## CELE_Y62H9A.4 (DUF4362 domain-containing protein) in Caenorhabditis elegans

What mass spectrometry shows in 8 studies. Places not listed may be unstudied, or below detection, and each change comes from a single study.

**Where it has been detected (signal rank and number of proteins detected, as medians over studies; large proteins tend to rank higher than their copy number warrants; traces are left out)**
adult worm: no. 170 of 1900 (1 study)
whole organism: no. 1300 of 3800 (3 studies, 800 to 3400)
whole body: no. 1900 of 5100 (3 studies, 780 to 2800)
whole animal: no. 3300 of 6000 (1 study)

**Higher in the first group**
adult day 10 vs adult day 1 [single whole adult Caenorhabditis elegans worms]: 18× (n=10)
adult day 5 vs adult day 1 [single whole adult Caenorhabditis elegans worms]: 8.4× (n=11)
adult day 10 vs adult day 5 [single whole adult Caenorhabditis elegans worms]: 1.9× (n=10)
day 5 vs day 1 of adulthood, wild type [whole adult C. elegans worms]: 1.8× (n=4)
day 15 vs day 1 of adulthood, wild type [whole adult C. elegans worms]: 5.3× (n=4)
ncl-1 RNAi vs control RNAi at adult day 12 [whole adult Caenorhabditis elegans worms fed E. coli HT115]: 1.6× (n=5)
adult day 12 vs adult day 2, both control RNAi [whole adult Caenorhabditis elegans worms fed E. coli HT115]: 3.6× (n=5)

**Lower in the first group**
ufd-3 mutant vs wild type [whole Caenorhabditis elegans worms]: 3.3× (n=3)
daf-2(e1370) vs wild type, both at day 15 of adulthood [whole adult C. elegans worms]: 1.6× (n=4)
200 µg/mL silica nanoparticles vs water mock control [whole 4-day-old adult Caenorhabditis elegans EG1285 unc-47p::GFP GABAergic reporter worms]: 1.7× (n=6)